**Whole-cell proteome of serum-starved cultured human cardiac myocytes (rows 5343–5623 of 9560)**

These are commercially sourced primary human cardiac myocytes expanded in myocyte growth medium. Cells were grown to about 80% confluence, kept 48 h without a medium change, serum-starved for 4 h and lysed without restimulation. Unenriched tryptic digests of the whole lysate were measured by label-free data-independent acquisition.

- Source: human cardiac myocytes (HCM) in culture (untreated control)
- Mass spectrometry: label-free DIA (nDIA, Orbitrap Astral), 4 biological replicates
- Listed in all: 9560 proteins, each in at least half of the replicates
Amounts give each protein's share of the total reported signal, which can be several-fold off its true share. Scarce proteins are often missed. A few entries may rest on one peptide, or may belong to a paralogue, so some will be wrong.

5343. CTDSPL2, CTD small phosphatase-like protein 2  12 ppm
5344. MEN1, Menin  12 ppm
5345. NRBF2, Nuclear receptor-binding factor 2  12 ppm
5346. AP4B1, AP-4 complex subunit beta-1  12 ppm
5347. CWC27, Spliceosome-associated protein CWC27 homolog  12 ppm
5348. WDR37, WD repeat-containing protein 37  12 ppm
5349. INTS14, Integrator complex subunit 14  12 ppm
5350. STXBP5L, Syntaxin-binding protein 5-like  12 ppm
5351. ENOSF1, Mitochondrial enolase superfamily member 1  12 ppm
5352. GEMIN6, Gem-associated protein 6  12 ppm
5353. STAMBPL1, AMSH-like protease  12 ppm
5354. PSTPIP2, Proline-serine-threonine phosphatase-interacting protein 2  12 ppm
5355. ATP9A, Probable phospholipid-transporting ATPase IIA  12 ppm
5356. DNAJB14, DnaJ homolog subfamily B member 14  12 ppm
5357. BSCL2, Seipin  12 ppm
5358. FMNL3, Formin-like protein 3  12 ppm
5359. STON1, Stonin-1  12 ppm
5360. EFEMP1, EGF-containing fibulin-like extracellular matrix protein 1  12 ppm
5361. THG1L, Probable tRNA(His) guanylyltransferase  12 ppm
5362. C1GALT1C1, C1GALT1-specific chaperone 1  12 ppm
5363. PPP2CB, Serine/threonine-protein phosphatase 2A catalytic subunit beta isoform  12 ppm
5364. IBA57, Iron-sulfur cluster assembly factor IBA57, mitochondrial  12 ppm
5365. BCKDHB, 2-oxoisovalerate dehydrogenase subunit beta, mitochondrial  12 ppm
5366. CMTM7, CKLF-like MARVEL transmembrane domain-containing protein 7  12 ppm
5367. COPZ2, Coatomer subunit zeta-2  12 ppm
5368. SYNM, Synemin  12 ppm
5369. KBTBD7, Kelch repeat and BTB domain-containing protein 7  12 ppm
5370. UBE2J1, Ubiquitin-conjugating enzyme E2 J1  12 ppm
5371. NAA38, N-alpha-acetyltransferase 38, NatC auxiliary subunit  12 ppm
5372. GEMIN7, Gem-associated protein 7  12 ppm
5373. MT-CYB, Cytochrome b  12 ppm
5374. GBP3, Guanylate-binding protein 3  12 ppm
5375. CLCN5, H(+)/Cl(-) exchange transporter 5  12 ppm
5376. COA4, Cytochrome c oxidase assembly factor 4 homolog, mitochondrial  12 ppm
5377. PLAT, Tissue-type plasminogen activator  12 ppm
5378. ACSS3, Acyl-CoA synthetase short-chain family member 3, mitochondrial  12 ppm
5379. EFNB1, Ephrin-B1  12 ppm
5380. NUBPL, Iron-sulfur cluster transfer protein NUBPL  12 ppm
5381. TAX1BP1, Tax1-binding protein 1  12 ppm
5382. CAMSAP1, Calmodulin-regulated spectrin-associated protein 1  12 ppm
5383. PPP2R1B, Serine/threonine-protein phosphatase 2A 65 kDa regulatory subunit A beta isoform  12 ppm
5384. DDHD2, Triacylglycerol hydrolase DDHD2  12 ppm
5385. NDUFV3, NADH dehydrogenase [ubiquinone] flavoprotein 3, mitochondrial  12 ppm
5386. SLU7, Pre-mRNA-splicing factor SLU7  12 ppm
5387. DNAJC5, DnaJ homolog subfamily C member 5  12 ppm
5388. ECD, Protein ecdysoneless homolog  12 ppm
5389. TOE1, Target of EGR1 protein 1  12 ppm
5390. MTG1, Mitochondrial ribosome-associated GTPase 1  12 ppm
5391. SNRNP27, U4/U6.U5 small nuclear ribonucleoprotein 27 kDa protein  12 ppm
5392. TFDP1, Transcription factor Dp-1  12 ppm
5393. TNFAIP2, Tumor necrosis factor alpha-induced protein 2  12 ppm
5394. RTN2, Reticulon-2  12 ppm
5395. KLHL11, Kelch-like protein 11  12 ppm
5396. EYA3, Protein phosphatase EYA3  12 ppm
5397. HSPB7, Heat shock protein beta-7  12 ppm
5398. MACO1, Macoilin  12 ppm
5399. SUSD5, Sushi domain-containing protein 5  12 ppm
5400. ABCA9, ATP-binding cassette sub-family A member 9  12 ppm
5401. AGAP1, Arf-GAP with GTPase, ANK repeat and PH domain-containing protein 1  12 ppm
5402. NCOR2, Nuclear receptor corepressor 2  12 ppm
5403. SDHD, Succinate dehydrogenase [ubiquinone] cytochrome b small subunit, mitochondrial  12 ppm
5404. ECSIT, Evolutionarily conserved signaling intermediate in Toll pathway, mitochondrial  12 ppm
5405. SMG9, Nonsense-mediated mRNA decay factor SMG9  12 ppm
5406. JAK2, Tyrosine-protein kinase JAK2  12 ppm
5407. THOC7, THO complex subunit 7  12 ppm
5408. FDX2, Ferredoxin-2, mitochondrial  12 ppm
5409. KAT7, Histone acetyltransferase KAT7  12 ppm
5410. UHRF2, E3 ubiquitin-protein ligase UHRF2  12 ppm
5411. TAF3, Transcription initiation factor TFIID subunit 3  12 ppm
5412. AMFR, E3 ubiquitin-protein ligase AMFR  12 ppm
5413. NKTR, NK-tumor recognition protein  12 ppm
5414. RUFY3, Protein RUFY3  12 ppm
5415. AS3MT, Arsenite methyltransferase  12 ppm
5416. DHX37, Probable ATP-dependent RNA helicase DHX37  12 ppm
5417. HELZ2, 3'-5' exoribonuclease HELZ2  12 ppm
5418. IFI30, Gamma-interferon-inducible lysosomal thiol reductase  12 ppm
5419. GASK1B, Golgi-associated kinase 1B  12 ppm
5420. TRABD, TraB domain-containing protein  12 ppm
5421. NHLRC3, NHL repeat-containing protein 3  12 ppm
5422. TRAPPC2/TRAPPC2B, Trafficking protein particle complex subunit 2  12 ppm
5423. TLE5, TLE family member 5  12 ppm
5424. PNKD, Probable thioesterase PNKD  12 ppm
5425. PIK3CA, Phosphatidylinositol 4,5-bisphosphate 3-kinase catalytic subunit alpha isoform  12 ppm
5426. TMEM35A, Novel acetylcholine receptor chaperone  12 ppm
5427. AP4M1, AP-4 complex subunit mu-1  12 ppm
5428. LYZ, Lysozyme C  12 ppm, seen in 3 of 4
5429. PI4KB, Phosphatidylinositol 4-kinase beta  12 ppm
5430. UBE2T, Ubiquitin-conjugating enzyme E2 T  12 ppm
5431. ABLIM3, Actin-binding LIM protein 3  12 ppm
5432. NID2, Nidogen-2  12 ppm
5433. NEDD1, Protein NEDD1  12 ppm
5434. SMG5, Nonsense-mediated mRNA decay factor SMG5  12 ppm
5435. LMBR1, Limb region 1 protein homolog  12 ppm
5436. SHFL, Shiftless antiviral inhibitor of ribosomal frameshifting protein  12 ppm
5437. MAP3K7, Mitogen-activated protein kinase kinase kinase 7  12 ppm
5438. D2HGDH, D-2-hydroxyglutarate dehydrogenase, mitochondrial  12 ppm
5439. BPTF, Nucleosome-remodeling factor subunit BPTF  12 ppm
5440. SELENOO, Protein adenylyltransferase SelO, mitochondrial  12 ppm
5441. MMTAG2, Multiple myeloma tumor-associated protein 2  12 ppm
5442. PFKFB4, 6-phosphofructo-2-kinase/fructose-2,6-bisphosphatase 4  12 ppm
5443. IL33, Interleukin-33  12 ppm
5444. MAD1L1, Mitotic spindle assembly checkpoint protein MAD1  12 ppm
5445. NCOA7, Nuclear receptor coactivator 7  12 ppm
5446. NFATC4, Nuclear factor of activated T-cells, cytoplasmic 4  12 ppm
5447. SPOUT1, 28S rRNA (uridine-N(3))-methyltransferase  12 ppm
5448. SMC5, Structural maintenance of chromosomes protein 5  12 ppm
5449. GLT1D1, Glycosyltransferase 1 domain-containing protein 1  12 ppm
5450. BOD1L1, Biorientation of chromosomes in cell division protein 1-like 1  12 ppm
5451. ERVK3-1, Endogenous retrovirus group K3 member 1  12 ppm
5452. NIPBL, Nipped-B-like protein  12 ppm
5453. HSD17B8, (3R)-3-hydroxyacyl-CoA dehydrogenase  12 ppm
5454. EXD2, Exonuclease 3'-5' domain-containing protein 2  12 ppm
5455. YEATS4, YEATS domain-containing protein 4  12 ppm
5456. MTARC2, Mitochondrial amidoxime reducing component 2  12 ppm
5457. TRAM2, Translocating chain-associated membrane protein 2  12 ppm
5458. HSPA6, Heat shock 70 kDa protein 6  12 ppm, seen in 3 of 4
5459. GPSM1, G-protein-signaling modulator 1  12 ppm
5460. ASB1, Ankyrin repeat and SOCS box protein 1  12 ppm
5461. SP110, Sp110 nuclear body protein  12 ppm
5462. DNASE1L1, Deoxyribonuclease-1-like 1  12 ppm
5463. ZFYVE1, Zinc finger FYVE domain-containing protein 1  12 ppm
5464. PDF, Peptide deformylase, mitochondrial  12 ppm
5465. HIRA, Protein HIRA  12 ppm
5466. UCK1, Uridine-cytidine kinase 1  12 ppm
5467. UCKL1, Uridine-cytidine kinase-like 1  12 ppm
5468. KIF4A, Chromosome-associated kinesin KIF4A  12 ppm
5469. ANKRD54, Ankyrin repeat domain-containing protein 54  12 ppm
5470. MCM3AP, Germinal-center associated nuclear protein  12 ppm
5471. INPP4A, Inositol polyphosphate-4-phosphatase type I A  12 ppm
5472. AGO3, Protein argonaute-3  12 ppm
5473. HGSNAT, Heparan-alpha-glucosaminide N-acetyltransferase  12 ppm
5474. ABAT, 4-aminobutyrate aminotransferase, mitochondrial  12 ppm
5475. TMSB15B, Thymosin beta-15B  12 ppm
5476. NSD3, Histone-lysine N-methyltransferase NSD3  12 ppm
5477. LSM14B, Protein LSM14 homolog B  12 ppm
5478. PCF11, Pre-mRNA cleavage complex 2 protein Pcf11  12 ppm
5479. SPATA18, Mitochondria-eating protein  12 ppm
5480. UBR2, E3 ubiquitin-protein ligase UBR2  12 ppm
5481. SESN2, Sestrin-2  12 ppm
5482. ARHGAP10, Rho GTPase-activating protein 10  12 ppm
5483. LRCH4, Leucine-rich repeat and calponin homology domain-containing protein 4  12 ppm
5484. TTI1, TELO2-interacting protein 1 homolog  12 ppm
5485. POLR3A, DNA-directed RNA polymerase III subunit RPC1  12 ppm
5486. ANKRD52, Serine/threonine-protein phosphatase 6 regulatory ankyrin repeat subunit C  12 ppm
5487. ATG13, Autophagy-related protein 13  12 ppm
5488. ZNF185, Zinc finger protein 185  12 ppm
5489. POMGNT2, Protein O-linked-mannose beta-1,4-N-acetylglucosaminyltransferase 2  12 ppm
5490. DNAH5, Dynein axonemal heavy chain 5  12 ppm, seen in 3 of 4
5491. TSPAN14, Tetraspanin-14  12 ppm
5492. SHARPIN, Sharpin  12 ppm
5493. KDM1B, Lysine-specific histone demethylase 2  12 ppm
5494. CSNK1G3, Casein kinase I isoform gamma-3  12 ppm
5495. IL1RAP, Interleukin-1 receptor accessory protein  12 ppm
5496. RUNX1, Runt-related transcription factor 1  12 ppm
5497. TM7SF2, Delta(14)-sterol reductase TM7SF2  12 ppm
5498. USP25, Ubiquitin carboxyl-terminal hydrolase 25  12 ppm
5499. TTC5, Tetratricopeptide repeat protein 5  12 ppm
5500. INTS15, Integrator complex subunit 15  12 ppm
5501. PHF8, Histone lysine demethylase PHF8  12 ppm
5502. POLB, DNA polymerase beta  12 ppm
5503. RBMY1B/RBMY1E/RBMY1D/…, RNA-binding motif protein, Y chromosome, family 1 member B  12 ppm
5504. RNASEH2B, Ribonuclease H2 subunit B  12 ppm
5505. MCUR1, Mitochondrial calcium uniporter regulator 1  11 ppm
5506. ZNHIT2, Zinc finger HIT domain-containing protein 2  11 ppm
5507. CEP97, Centrosomal protein of 97 kDa  11 ppm
5508. CPM, Carboxypeptidase M  11 ppm
5509. WDR7, WD repeat-containing protein 7  11 ppm
5510. ALG13, UDP-N-acetylglucosamine transferase subunit ALG13  11 ppm
5511. TIMMDC1, Complex I assembly factor TIMMDC1, mitochondrial  11 ppm
5512. CNOT4, CCR4-NOT transcription complex subunit 4  11 ppm
5513. SLC2A3, Solute carrier family 2, facilitated glucose transporter member 3  11 ppm
5514. GPR176, G-protein coupled receptor 176  11 ppm
5515. MSRB3, Methionine-R-sulfoxide reductase B3  11 ppm
5516. TMEM160, Transmembrane protein 160  11 ppm
5517. HEATR5A, HEAT repeat-containing protein 5A  11 ppm
5518. ECHDC3, Enoyl-CoA hydratase domain-containing protein 3, mitochondrial  11 ppm
5519. C9orf78, Splicing factor C9orf78  11 ppm
5520. FAT1, Protocadherin Fat 1  11 ppm
5521. DEDD, Death effector domain-containing protein  11 ppm
5522. TBC1D10A, TBC1 domain family member 10A  11 ppm
5523. MED4, Mediator of RNA polymerase II transcription subunit 4  11 ppm
5524. AP1S3, AP-1 complex subunit sigma-3  11 ppm
5525. RBMS3, RNA-binding motif, single-stranded-interacting protein 3  11 ppm
5526. TDRD7, Tudor domain-containing protein 7  11 ppm
5527. MALT1, Mucosa-associated lymphoid tissue lymphoma translocation protein 1  11 ppm
5528. LETMD1, LETM1 domain-containing protein 1  11 ppm
5529. URGCP, Up-regulator of cell proliferation  11 ppm
5530. SDC2, Syndecan-2  11 ppm
5531. MGRN1, E3 ubiquitin-protein ligase MGRN1  11 ppm
5532. SULF1, Extracellular sulfatase Sulf-1  11 ppm
5533. PBX2, Pre-B-cell leukemia transcription factor 2  11 ppm
5534. IVNS1ABP, Influenza virus NS1A-binding protein  11 ppm
5535. PI4K2B, Phosphatidylinositol 4-kinase type 2-beta  11 ppm
5536. NCOR1, Nuclear receptor corepressor 1  11 ppm
5537. HAUS6, HAUS augmin-like complex subunit 6  11 ppm
5538. ST3GAL1, CMP-N-acetylneuraminate-beta-galactosamide-alpha-2,3-sialyltransferase 1  11 ppm
5539. POLR2D, DNA-directed RNA polymerase II subunit RPB4  11 ppm
5540. REXO4, RNA exonuclease 4  11 ppm
5541. SMARCD3, SWI/SNF-related matrix-associated actin-dependent regulator of chromatin subfamily D member 3  11 ppm
5542. MSH3, DNA mismatch repair protein Msh3  11 ppm
5543. AMPD3, AMP deaminase 3  11 ppm
5544. ZNFX1, NFX1-type zinc finger-containing protein 1  11 ppm
5545. TSEN15, tRNA-splicing endonuclease subunit Sen15  11 ppm
5546. INTS12, Integrator complex subunit 12  11 ppm
5547. TMEM120A, Transmembrane protein 120A  11 ppm
5548. BAIAP2L1, BAR/IMD domain-containing adapter protein 2-like 1  11 ppm
5549. CYLD, Ubiquitin carboxyl-terminal hydrolase CYLD  11 ppm
5550. STK4, Serine/threonine-protein kinase 4  11 ppm
5551. ARAP3, Arf-GAP with Rho-GAP domain, ANK repeat and PH domain-containing protein 3  11 ppm
5552. DIAPH3, Protein diaphanous homolog 3  11 ppm
5553. SMARCAD1, SWI/SNF-related matrix-associated actin-dependent regulator of chromatin subfamily A containing DEAD/H box 1  11 ppm
5554. CYB561, Transmembrane ascorbate-dependent reductase CYB561  11 ppm
5555. SLC38A5, Sodium-coupled neutral amino acid transporter 5  11 ppm
5556. CTU2, Cytoplasmic tRNA 2-thiolation protein 2  11 ppm
5557. THY1, Thy-1 membrane glycoprotein  11 ppm
5558. TK1, Thymidine kinase, cytosolic  11 ppm
5559. PAG1, Phosphoprotein associated with glycosphingolipid-enriched microdomains 1  11 ppm
5560. CRCP, DNA-directed RNA polymerase III subunit RPC9  11 ppm, seen in 3 of 4
5561. NANP, N-acylneuraminate-9-phosphatase  11 ppm
5562. WDR70, WD repeat-containing protein 70  11 ppm
5563. TSPYL1, Testis-specific Y-encoded-like protein 1  11 ppm
5564. MGA, MAX gene-associated protein  11 ppm
5565. CALCOCO1, Calcium-binding and coiled-coil domain-containing protein 1  11 ppm
5566. PEG10, Retrotransposon-derived protein PEG10  11 ppm
5567. SPIRE1, Protein spire homolog 1  11 ppm
5568. WASF1, Actin-binding protein WASF1  11 ppm
5569. NOL4L, Nucleolar protein 4-like  11 ppm
5570. ZFAND1, AN1-type zinc finger protein 1  11 ppm
5571. ZER1, Protein zer-1 homolog  11 ppm
5572. PHF3, PHD finger protein 3  11 ppm
5573. ZC3HC1, Zinc finger C3HC-type protein 1  11 ppm
5574. NVL, Nuclear valosin-containing protein-like  11 ppm
5575. RALGPS2, Ras-specific guanine nucleotide-releasing factor RalGPS2  11 ppm
5576. GCFC2, Intron Large complex component GCFC2  11 ppm
5577. PHACTR4, Phosphatase and actin regulator 4  11 ppm
5578. CTDNEP1, CTD nuclear envelope phosphatase 1  11 ppm
5579. PCMTD1, Protein-L-isoaspartate O-methyltransferase domain-containing protein 1  11 ppm
5580. GON4L, GON-4-like protein  11 ppm
5581. CES2, Cocaine esterase  11 ppm
5582. TAF9B, Transcription initiation factor TFIID subunit 9B  11 ppm
5583. TRAPPC13, Trafficking protein particle complex subunit 13  11 ppm
5584. APBB1IP, Amyloid beta A4 precursor protein-binding family B member 1-interacting protein  11 ppm
5585. SZT2, KICSTOR complex protein SZT2  11 ppm
5586. GPSM2, G-protein-signaling modulator 2  11 ppm
5587. ATG2B, Autophagy-related protein 2 homolog B  11 ppm
5588. PHYH, Phytanoyl-CoA dioxygenase, peroxisomal  11 ppm
5589. SYNE2, Nesprin-2  11 ppm
5590. PIK3R1, Phosphatidylinositol 3-kinase regulatory subunit alpha  11 ppm
5591. DDA1, DET1- and DDB1-associated protein 1  11 ppm
5592. MLLT6, Protein AF-17  11 ppm
5593. CA13, Carbonic anhydrase 13  11 ppm
5594. TIMP2, Metalloproteinase inhibitor 2  11 ppm
5595. ARHGAP28, Rho GTPase-activating protein 28  11 ppm
5596. PRKD2, Serine/threonine-protein kinase D2  11 ppm
5597. DDR1, Epithelial discoidin domain-containing receptor 1  11 ppm
5598. CHD2, Chromodomain-helicase-DNA-binding protein 2  11 ppm
5599. PID1, PTB-containing, cubilin and LRP1-interacting protein  11 ppm
5600. ABCD1, ATP-binding cassette sub-family D member 1  11 ppm
5601. S1PR3, Sphingosine 1-phosphate receptor 3  11 ppm
5602. PKIG, cAMP-dependent protein kinase inhibitor gamma  11 ppm
5603. DNM1, Dynamin-1  11 ppm
5604. IREB2, Iron-responsive element-binding protein 2  11 ppm
5605. SVIP, Small VCP/p97-interacting protein  11 ppm
5606. KTI12, Protein KTI12 homolog  11 ppm
5607. CENPE, Centromere-associated protein E  11 ppm
5608. TRAFD1, TRAF-type zinc finger domain-containing protein 1  11 ppm
5609. MICOS10, MICOS complex subunit MIC10  11 ppm
5610. ORC5, Origin recognition complex subunit 5  11 ppm
5611. PSMG4, Proteasome assembly chaperone 4  11 ppm
5612. CTSS, Cathepsin S  11 ppm
5613. CLMN, Calmin  11 ppm
5614. EMB, Embigin  11 ppm
5615. INTS6, Integrator complex subunit 6  11 ppm
5616. PTPRD, Receptor-type tyrosine-protein phosphatase delta  11 ppm
5617. NOTCH3, Neurogenic locus notch homolog protein 3  11 ppm
5618. MED20, Mediator of RNA polymerase II transcription subunit 20  11 ppm
5619. TNRC18, Trinucleotide repeat-containing gene 18 protein  11 ppm
5620. OPLAH, 5-oxoprolinase  11 ppm
5621. TENM3, Teneurin-3  11 ppm
5622. KCTD9, BTB/POZ domain-containing protein KCTD9  11 ppm
5623. PPP3CC, Serine/threonine-protein phosphatase 2B catalytic subunit gamma isoform  11 ppm